Title: Gallus gallus Testin (TES) [Q90YH9]

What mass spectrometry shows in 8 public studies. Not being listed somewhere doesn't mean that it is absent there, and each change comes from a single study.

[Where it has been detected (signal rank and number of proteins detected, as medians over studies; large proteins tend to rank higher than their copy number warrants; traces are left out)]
  bursa of Fabricius (Gallus gallus with Reticuloendotheliosis virus) [#460 of 5600 (1 study)]
  DF-1 cells [#350 of 2800 (1 study)]
  embryonic fibroblasts [#340 of 2300 (1 study)]
  DF-1 cells (Gallus gallus with Infectious bursal disease virus) [#490 of 2900 (1 study)]
  chondrogenic micromass culture [#800 of 5900 (1 study)]
  skeletal muscle [#350 of 1000 (1 study)]
  midbrain [#1900 of 5800 (1 study)]
  brain [#2400 of 6300 (1 study)]

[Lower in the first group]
  chondrogenic micromass cultures from chicken embryonic limb bud chondroprogenitor cells; day 15 vs day 1 of chondrogenic culture: 2.2-fold (n=3)
  chondrogenic micromass cultures from chicken embryonic limb bud chondroprogenitor cells; day 6 vs day 1 of chondrogenic culture: 2.1-fold (n=3)

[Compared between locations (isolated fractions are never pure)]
  Gallus gallus embryo cells; migrasomes (collagen) vs cell body: 1.6-fold lower (n=3)
  Gallus gallus embryo cells; migrasomes (trypsin) vs cell body: 2-fold lower (n=2)